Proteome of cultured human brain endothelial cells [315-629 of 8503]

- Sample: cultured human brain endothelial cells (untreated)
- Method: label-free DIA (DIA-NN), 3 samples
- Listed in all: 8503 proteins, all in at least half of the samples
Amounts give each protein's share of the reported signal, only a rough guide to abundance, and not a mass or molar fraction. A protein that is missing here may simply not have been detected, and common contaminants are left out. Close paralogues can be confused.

- RPN1 (Dolichyl-diphosphooligosaccharide--protein glycosyltransferase subunit 1); 500 ppm
- RPS15 (Small ribosomal subunit protein uS19); 490 ppm
- TXN (Thioredoxin); 490 ppm
- COL18A1 (Collagen alpha-1(XVIII) chain); 490 ppm
- DBI (Acyl-CoA-binding protein); 490 ppm
- ST13 (Hsc70-interacting protein); 490 ppm
- PPP2R1A (Serine/threonine-protein phosphatase 2A 65 kDa regulatory subunit A alpha isoform); 490 ppm
- CCT7 (T-complex protein 1 subunit eta); 490 ppm
- RPL18A (Large ribosomal subunit protein eL20); 480 ppm
- DDT (D-dopachrome decarboxylase); 480 ppm
- SURF4 (Surfeit locus protein 4); 480 ppm
- CLIC4 (Chloride intracellular channel protein 4); 480 ppm
- ANP32B (Acidic leucine-rich nuclear phosphoprotein 32 family member B); 480 ppm
- TCP1 (T-complex protein 1 subunit alpha); 480 ppm
- CCT2 (T-complex protein 1 subunit beta); 480 ppm
- KCTD12 (BTB/POZ domain-containing protein KCTD12); 460 ppm
- KHDRBS1 (KH domain-containing, RNA-binding, signal transduction-associated protein 1); 460 ppm
- KRT18 (Keratin, type I cytoskeletal 18); 460 ppm
- SSR1 (Translocon-associated protein subunit alpha); 460 ppm
- PPA2 (Inorganic pyrophosphatase 2, mitochondrial); 460 ppm
- VCL (Vinculin); 450 ppm
- H1-2 (Histone H1.2); 450 ppm
- CCT4 (T-complex protein 1 subunit delta); 450 ppm
- ARCN1 (Coatomer subunit delta); 450 ppm
- RHOA (Transforming protein RhoA); 450 ppm
- DYNC1H1 (Cytoplasmic dynein 1 heavy chain 1); 450 ppm
- BANF1 (Barrier-to-autointegration factor); 450 ppm
- CAPN2 (Calpain-2 catalytic subunit); 450 ppm
- UBE2N (Ubiquitin-conjugating enzyme E2 N); 450 ppm
- PSME1 (Proteasome activator complex subunit 1); 450 ppm
- ACLY (ATP-citrate synthase); 450 ppm
- TUBB4A/TUBB4B (Tubulin beta-4A chain); 450 ppm
- GIMAP4 (GTPase IMAP family member 4); 450 ppm
- PCBP2 (Poly(rC)-binding protein 2); 450 ppm
- SEPTIN2 (Septin-2); 440 ppm
- PRDX3 (Thioredoxin-dependent peroxide reductase, mitochondrial); 440 ppm
- MCM7 (DNA replication licensing factor MCM7); 440 ppm
- G3BP1 (Ras GTPase-activating protein-binding protein 1); 440 ppm
- DPYSL2 (Dihydropyrimidinase-related protein 2); 440 ppm
- HNRNPDL (Heterogeneous nuclear ribonucleoprotein D-like); 440 ppm
- CCT6A (T-complex protein 1 subunit zeta); 440 ppm
- VDAC2 (Non-selective voltage-gated ion channel VDAC2); 440 ppm
- RPL30 (Large ribosomal subunit protein eL30); 440 ppm
- CAPNS1 (Calpain small subunit 1); 430 ppm
- GNS (N-acetylglucosamine-6-sulfatase); 430 ppm
- FUS (RNA-binding protein FUS); 430 ppm
- GPX1 (Glutathione peroxidase 1); 430 ppm
- DHX9 (ATP-dependent RNA helicase A); 430 ppm
- KPNB1 (Importin subunit beta-1); 430 ppm
- RAC1 (Ras-related C3 botulinum toxin substrate 1); 420 ppm
- LMAN2 (Vesicular integral-membrane protein VIP36); 420 ppm
- GLO1 (Lactoylglutathione lyase); 420 ppm
- HADHB (Trifunctional enzyme subunit beta, mitochondrial); 420 ppm
- ILF2 (Interleukin enhancer-binding factor 2); 420 ppm
- UBE2L3 (Ubiquitin-conjugating enzyme E2 L3); 420 ppm
- HYOU1 (Hypoxia up-regulated protein 1); 420 ppm
- ARF3/ARF1 (ADP-ribosylation factor 3); 420 ppm
- PRXL2A (Peroxiredoxin-like 2A); 420 ppm
- RPS29 (Small ribosomal subunit protein uS14); 420 ppm
- TXNDC17 (Thioredoxin domain-containing protein 17); 420 ppm
- PSMB2 (Proteasome subunit beta type-2); 410 ppm
- CD44 (CD44 antigen); 410 ppm
- NAP1L1 (Nucleosome assembly protein 1-like 1); 410 ppm
- PECAM1 (Platelet endothelial cell adhesion molecule); 410 ppm
- STOM (Stomatin); 410 ppm
- COPB2 (Coatomer subunit beta'); 410 ppm
- SNU13 (NHP2-like protein 1); 410 ppm
- ARPC2 (Actin-related protein 2/3 complex subunit 2); 410 ppm
- CSE1L (Exportin-2); 410 ppm
- AHCY (Adenosylhomocysteinase); 410 ppm
- YWHAG (14-3-3 protein gamma); 410 ppm
- PEBP1 (Phosphatidylethanolamine-binding protein 1); 410 ppm
- ATP1A1 (Sodium/potassium-transporting ATPase subunit alpha-1); 400 ppm
- RANBP1 (Ran-specific GTPase-activating protein); 400 ppm
- FLNC (Filamin-C); 400 ppm
- NME1 (Nucleoside diphosphate kinase A); 400 ppm
- DDX3X/DDX3Y (ATP-dependent RNA helicase DDX3X); 400 ppm
- SCP2 (Sterol carrier protein 2); 400 ppm
- PABPC1 (Polyadenylate-binding protein 1); 400 ppm
- PSMB1 (Proteasome subunit beta type-1); 400 ppm
- GLRX3 (Glutaredoxin-3); 400 ppm
- DSTN (Destrin); 400 ppm
- PRMT1 (Protein arginine N-methyltransferase 1); 400 ppm
- ARF4 (ADP-ribosylation factor 4); 400 ppm
- CMPK1 (UMP-CMP kinase); 400 ppm
- PCNA (Proliferating cell nuclear antigen); 390 ppm
- BSG (Basigin); 390 ppm
- CAPZA1 (F-actin-capping protein subunit alpha-1); 390 ppm
- GDF15 (Growth/differentiation factor 15); 390 ppm
- CAPZB (F-actin-capping protein subunit beta); 390 ppm
- NONO (Non-POU domain-containing octamer-binding protein); 390 ppm
- CORO1C (Coronin-1C); 390 ppm
- AKR1A1 (Aldo-keto reductase family 1 member A1); 390 ppm
- IQGAP1 (Ras GTPase-activating-like protein IQGAP1); 390 ppm
- SUB1 (Activated RNA polymerase II transcriptional coactivator p15); 390 ppm
- ERH (Enhancer of rudimentary homolog); 380 ppm
- NACA (Nascent polypeptide-associated complex subunit alpha, muscle-specific form); 380 ppm
- EZR (Ezrin); 380 ppm
- SRSF7 (Serine/arginine-rich splicing factor 7); 380 ppm
- PFKP (ATP-dependent 6-phosphofructokinase, platelet type); 380 ppm
- HNRNPL (Heterogeneous nuclear ribonucleoprotein L); 380 ppm
- CDC42 (Cell division control protein 42 homolog); 380 ppm
- G6PD (Glucose-6-phosphate 1-dehydrogenase); 380 ppm
- SEC22B (Vesicle-trafficking protein SEC22b); 380 ppm
- FKBP10 (Peptidyl-prolyl cis-trans isomerase FKBP10); 370 ppm
- LYPLA2 (Acyl-protein thioesterase 2); 370 ppm
- ACOT7 (Cytosolic acyl coenzyme A thioester hydrolase); 370 ppm
- BCAP31 (B-cell receptor-associated protein 31); 370 ppm
- EIF6 (Eukaryotic translation initiation factor 6); 370 ppm
- SSR4 (Translocon-associated protein subunit delta); 370 ppm
- SCARB2 (Lysosome membrane protein 2); 370 ppm
- HSPA1L (Heat shock 70 kDa protein 1-like); 370 ppm
- GOT2 (Aspartate aminotransferase, mitochondrial); 360 ppm
- RPS11 (Small ribosomal subunit protein uS17); 360 ppm
- HTRA1 (Serine protease HTRA1); 360 ppm
- SNRNP70 (U1 small nuclear ribonucleoprotein 70 kDa); 360 ppm
- TUFM (Elongation factor Tu, mitochondrial); 360 ppm
- SPARC (SPARC); 360 ppm
- COX5B (Cytochrome c oxidase subunit 5B, mitochondrial); 360 ppm
- CYB5R3 (NADH-cytochrome b5 reductase 3); 360 ppm
- S100A13 (Protein S100-A13); 360 ppm
- TNPO1 (Transportin-1); 360 ppm
- RAP1B/RAP1A (Ras-related protein Rap-1b); 360 ppm
- DPYSL4 (Dihydropyrimidinase-related protein 4); 360 ppm
- TBCA (Tubulin-specific chaperone A); 360 ppm
- ARPC1B (Actin-related protein 2/3 complex subunit 1B); 350 ppm
- PRKDC (DNA-dependent protein kinase catalytic subunit); 350 ppm
- VAPA (Vesicle-associated membrane protein-associated protein A); 350 ppm
- LMNB1 (Lamin-B1); 350 ppm
- EIF3K (Eukaryotic translation initiation factor 3 subunit K); 350 ppm
- OLA1 (Obg-like ATPase 1); 350 ppm
- RBBP4/RBBP7 (Histone-binding protein RBBP4); 350 ppm
- DBN1 (Drebrin); 350 ppm
- EPPK1/PLEC (Epiplakin); 350 ppm
- YWHAB (14-3-3 protein beta/alpha); 350 ppm
- SNRPD2 (Small nuclear ribonucleoprotein Sm D2); 340 ppm
- C1QBP (Complement component 1 Q subcomponent-binding protein, mitochondrial); 340 ppm
- HSPA1A/HSPA1B (Heat shock 70 kDa protein 1A); 340 ppm
- PAICS (Bifunctional phosphoribosylaminoimidazole carboxylase/phosphoribosylaminoimidazole succinocarboxamide synthetase); 340 ppm
- HMOX1 (Heme oxygenase 1); 340 ppm
- SEC61B (Protein transport protein Sec61 subunit beta); 340 ppm
- FBL (rRNA 2'-O-methyltransferase fibrillarin); 340 ppm
- TPT1 (Translationally-controlled tumor protein); 340 ppm
- BAX (Apoptosis regulator BAX); 340 ppm
- MTPN (Myotrophin); 340 ppm
- SEC31A (Protein transport protein Sec31A); 340 ppm
- CSTB (Cystatin-B); 340 ppm
- HHIP (Hedgehog-interacting protein); 340 ppm
- RAC2 (Ras-related C3 botulinum toxin substrate 2); 340 ppm
- KHSRP (Far upstream element-binding protein 2); 340 ppm
- IMPDH2 (Inosine-5'-monophosphate dehydrogenase 2); 330 ppm
- HSPA4 (Heat shock 70 kDa protein 4); 330 ppm
- NEDD8 (Ubiquitin-like protein NEDD8); 330 ppm
- RAB11A/RAB11B (Ras-related protein Rab-11A); 330 ppm
- CTTN (Src substrate cortactin); 330 ppm
- FUBP1 (Far upstream element-binding protein 1); 330 ppm
- MARCKS (Myristoylated alanine-rich C-kinase substrate); 330 ppm
- COPA (Coatomer subunit alpha); 330 ppm
- FERMT3 (Fermitin family homolog 3); 330 ppm
- PDCD6IP (Programmed cell death 6-interacting protein); 330 ppm
- BZW1 (eIF5-mimic protein 2); 330 ppm
- PA2G4 (Proliferation-associated protein 2G4); 330 ppm
- APRT (Adenine phosphoribosyltransferase); 330 ppm
- COX6C (Cytochrome c oxidase subunit 6C); 320 ppm
- FASN (Fatty acid synthase); 320 ppm
- EFHD2 (EF-hand domain-containing protein D2); 320 ppm
- AKR1B1 (Aldo-keto reductase family 1 member B1); 320 ppm
- ATP5PO (ATP synthase peripheral stalk subunit OSCP, mitochondrial); 320 ppm
- H2AC20/H2AC18 (Histone H2A type 2-C); 310 ppm
- HM13 (Signal peptide peptidase); 310 ppm
- ENG (Endoglin); 310 ppm
- RPS24 (Small ribosomal subunit protein eS24); 310 ppm
- PUF60 (Poly(U)-binding-splicing factor PUF60); 310 ppm
- YWHAQ (14-3-3 protein theta); 310 ppm
- ELAVL1 (ELAV-like protein 1); 310 ppm
- NPC2 (NPC intracellular cholesterol transporter 2); 310 ppm
- HNRNPAB (Heterogeneous nuclear ribonucleoprotein A/B); 310 ppm
- SF3B1 (Splicing factor 3B subunit 1); 300 ppm
- CLTA (Clathrin light chain A); 300 ppm
- PPP2CB/PPP2CA (Serine/threonine-protein phosphatase 2A catalytic subunit beta isoform); 300 ppm
- RBM3 (RNA-binding protein 3); 300 ppm
- HEXB (Beta-hexosaminidase subunit beta); 300 ppm
- SNRPB (Small nuclear ribonucleoprotein-associated proteins B and B'); 300 ppm
- ATP5F1C (ATP synthase F(1) complex subunit gamma, mitochondrial); 300 ppm
- EHD4 (EH domain-containing protein 4); 300 ppm
- DDX5 (Probable ATP-dependent RNA helicase DDX5); 300 ppm
- UROD (Uroporphyrinogen decarboxylase); 300 ppm
- ATP5MF (ATP synthase F(0) complex subunit f, mitochondrial); 300 ppm
- MARS1 (Methionine--tRNA ligase, cytoplasmic); 300 ppm
- DPYSL3 (Dihydropyrimidinase-related protein 3); 300 ppm
- VPS26A (Vacuolar protein sorting-associated protein 26A); 290 ppm
- APMAP (Adipocyte plasma membrane-associated protein); 290 ppm
- EWSR1 (RNA-binding protein EWS); 290 ppm
- IDH1 (Isocitrate dehydrogenase [NADP] cytoplasmic); 290 ppm
- COPB1 (Coatomer subunit beta); 290 ppm
- TNS1 (Tensin-1); 290 ppm
- SEPTIN7 (Septin-7); 290 ppm
- PEPD (Xaa-Pro dipeptidase); 290 ppm
- SNX3 (Sorting nexin-3); 290 ppm
- RPS23 (Small ribosomal subunit protein uS12); 290 ppm
- HNRNPUL2 (Heterogeneous nuclear ribonucleoprotein U-like protein 2); 290 ppm
- ETFA (Electron transfer flavoprotein subunit alpha, mitochondrial); 290 ppm
- HADHA (Trifunctional enzyme subunit alpha, mitochondrial); 290 ppm
- HNRNPF (Heterogeneous nuclear ribonucleoprotein F); 290 ppm
- RBMX/RBMXL1 (RNA-binding motif protein, X chromosome); 290 ppm
- AK2 (Adenylate kinase 2, mitochondrial); 290 ppm
- PPME1 (Protein phosphatase methylesterase 1); 290 ppm
- CCN1 (CCN family member 1); 290 ppm
- ATP6V0C (V-type proton ATPase 16 kDa proteolipid subunit c); 280 ppm
- SSB (Lupus La protein); 280 ppm
- EIF4H (Eukaryotic translation initiation factor 4H); 280 ppm
- CAPZA2 (F-actin-capping protein subunit alpha-2); 280 ppm
- PPP1CB (Serine/threonine-protein phosphatase PP1-beta catalytic subunit); 280 ppm
- EIF3H (Eukaryotic translation initiation factor 3 subunit H); 280 ppm
- GSN (Gelsolin); 280 ppm
- PSMD2 (26S proteasome non-ATPase regulatory subunit 2); 280 ppm
- DNAJB4 (DnaJ homolog subfamily B member 4); 280 ppm
- ARPC5 (Actin-related protein 2/3 complex subunit 5); 280 ppm
- PLOD2 (Procollagen-lysine,2-oxoglutarate 5-dioxygenase 2); 280 ppm
- TXNL1 (Thioredoxin-like protein 1); 280 ppm
- SYNCRIP (Heterogeneous nuclear ribonucleoprotein Q); 280 ppm
- MYOF (Myoferlin); 280 ppm
- MGST2 (Microsomal glutathione S-transferase 2); 280 ppm
- LYPLA1 (Acyl-protein thioesterase 1); 270 ppm
- RALA (Ras-related protein Ral-A); 270 ppm
- SERBP1 (SERPINE1 mRNA-binding protein 1); 270 ppm
- PDLIM5 (PDZ and LIM domain protein 5); 270 ppm
- SEC61G (Protein transport protein Sec61 subunit gamma); 270 ppm
- RTCB (RNA-splicing ligase RtcB homolog); 270 ppm
- ESD (S-formylglutathione hydrolase); 270 ppm
- MYO1C (Unconventional myosin-Ic); 270 ppm
- EEA1 (Early endosome antigen 1); 270 ppm
- FBN2 (Fibrillin-2); 270 ppm
- FKBP2 (Peptidyl-prolyl cis-trans isomerase FKBP2); 270 ppm
- YBX1 (Y-box-binding protein 1); 270 ppm
- TMED10 (Transmembrane emp24 domain-containing protein 10); 270 ppm
- WARS1 (Tryptophan--tRNA ligase, cytoplasmic); 270 ppm
- COX7C (Cytochrome c oxidase subunit 7C, mitochondrial); 270 ppm
- UGP2 (UTP--glucose-1-phosphate uridylyltransferase); 270 ppm
- SHMT2 (Serine hydroxymethyltransferase, mitochondrial); 270 ppm
- ATP5PD (ATP synthase peripheral stalk subunit d, mitochondrial); 270 ppm
- APEX1 (DNA repair nuclease/redox regulator APEX1); 260 ppm
- HNRNPR (Heterogeneous nuclear ribonucleoprotein R); 260 ppm
- PDLIM7 (PDZ and LIM domain protein 7); 260 ppm
- HK1 (Hexokinase-1); 260 ppm
- BASP1 (Brain acid soluble protein 1); 260 ppm
- PSMC4 (26S proteasome regulatory subunit 6B); 260 ppm
- EIF3C (Eukaryotic translation initiation factor 3 subunit C); 260 ppm
- PSMC2 (26S proteasome regulatory subunit 7); 260 ppm
- PHGDH (D-3-phosphoglycerate dehydrogenase); 260 ppm
- ERP44 (Endoplasmic reticulum resident protein 44); 260 ppm
- CLTCL1/CLTC (Clathrin heavy chain 2); 260 ppm
- COTL1 (Coactosin-like protein); 260 ppm
- ATP5F1D (ATP synthase F(1) complex subunit delta, mitochondrial); 260 ppm
- STRBP (Spermatid perinuclear RNA-binding protein); 260 ppm
- NARS1 (Asparagine--tRNA ligase, cytoplasmic); 260 ppm
- EDF1 (Endothelial differentiation-related factor 1); 260 ppm
- LMNB2 (Lamin-B2); 260 ppm
- PAFAH1B1 (Platelet-activating factor acetylhydrolase IB subunit beta); 250 ppm
- RSL1D1 (Ribosomal L1 domain-containing protein 1); 250 ppm
- SRM (Spermidine synthase); 250 ppm
- MAPK1 (Mitogen-activated protein kinase 1); 250 ppm
- MAT2A (S-adenosylmethionine synthase isoform type-2); 250 ppm
- PSMA5 (Proteasome subunit alpha type-5); 250 ppm
- EIF2S2 (Eukaryotic translation initiation factor 2 subunit 2); 250 ppm
- LSM3 (U6 snRNA-associated Sm-like protein LSm3); 250 ppm
- STT3A (Dolichyl-diphosphooligosaccharide--protein glycosyltransferase subunit STT3A); 250 ppm
- DDX21 (Nucleolar RNA helicase 2); 250 ppm
- MT2A/MT1E/MT1X (Metallothionein-2); 250 ppm
- ADSS2 (Adenylosuccinate synthetase isozyme 2); 250 ppm
- MYG1 (MYG1 exonuclease); 250 ppm
- MTHFD1 (C-1-tetrahydrofolate synthase, cytoplasmic); 250 ppm
- PDS5A (Sister chromatid cohesion protein PDS5 homolog A); 250 ppm
- HNRNPH2 (Heterogeneous nuclear ribonucleoprotein H2); 250 ppm
- GARS1 (Glycine--tRNA ligase); 250 ppm
- TPD52L2 (Tumor protein D54); 250 ppm
- ARL6IP5 (PRA1 family protein 3); 250 ppm
- SPTAN1 (Spectrin alpha chain, non-erythrocytic 1); 250 ppm
- SPTBN1 (Spectrin beta chain, non-erythrocytic 1); 250 ppm
- AHNAK2 (Protein AHNAK2); 250 ppm
- NIBAN2 (Protein Niban 2); 250 ppm
- S100A16 (Protein S100-A16); 250 ppm
- NNMT (Nicotinamide N-methyltransferase); 250 ppm
- RUVBL1 (RuvB-like 1); 250 ppm
- SERPINB6 (Serpin B6); 250 ppm
- DAD1 (Dolichyl-diphosphooligosaccharide--protein glycosyltransferase subunit DAD1); 250 ppm
- GLUD1 (Glutamate dehydrogenase 1, mitochondrial); 250 ppm
- CPNE1 (Copine-1); 250 ppm
- PGLS (6-phosphogluconolactonase); 250 ppm
- IARS1 (Isoleucine--tRNA ligase, cytoplasmic); 240 ppm
- EIF5B (Eukaryotic translation initiation factor 5B); 240 ppm
- HNRNPA0 (Heterogeneous nuclear ribonucleoprotein A0); 240 ppm
- RCC1 (Regulator of chromosome condensation); 240 ppm
- DDX17 (Probable ATP-dependent RNA helicase DDX17); 240 ppm
- PSMA6 (Proteasome subunit alpha type-6); 240 ppm
- ETF1 (Eukaryotic peptide chain release factor subunit 1); 240 ppm
- PSMC3 (26S proteasome regulatory subunit 6A); 240 ppm
- ALDH1A1 (Aldehyde dehydrogenase 1A1); 240 ppm
- SEC23A (Protein transport protein Sec23A); 240 ppm
- DDX1 (ATP-dependent RNA helicase DDX1); 240 ppm
- CRIP2 (Cysteine-rich protein 2); 240 ppm
- CSRP1 (Cysteine and glycine-rich protein 1); 240 ppm
- JPT1 (Jupiter microtubule associated homolog 1); 240 ppm
- CORO1B (Coronin-1B); 240 ppm
- NAA15 (N-alpha-acetyltransferase 15, NatA auxiliary subunit); 240 ppm
- GATD3 (Glutamine amidotransferase-like class 1 domain-containing protein 3, mitochondrial); 240 ppm
- PAFAH1B3 (Platelet-activating factor acetylhydrolase IB subunit alpha1); 230 ppm
- ALYREF (THO complex subunit 4); 230 ppm
- NUP93 (Nuclear pore complex protein Nup93); 230 ppm
- TMED9 (Transmembrane emp24 domain-containing protein 9); 230 ppm
- DCTN2 (Dynactin subunit 2); 230 ppm
- RCN3 (Reticulocalbin-3); 230 ppm
- TOLLIP (Toll-interacting protein); 230 ppm
- SRP14 (Signal recognition particle 14 kDa protein); 230 ppm
- ACAT1 (Acetyl-CoA acetyltransferase, mitochondrial); 230 ppm